**COL15A1 – Collagen type XV alpha 1 chain in Felis catus**

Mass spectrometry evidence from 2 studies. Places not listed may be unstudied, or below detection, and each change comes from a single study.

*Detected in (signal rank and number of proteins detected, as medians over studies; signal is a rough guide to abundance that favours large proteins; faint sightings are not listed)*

adipose tissue — #61 of 350 (1 study)
blood serum — #540 of 1600 (1 study)
connective tissue — #880 of 1800 (1 study)
skeletal muscle — #1200 of 2100 (1 study)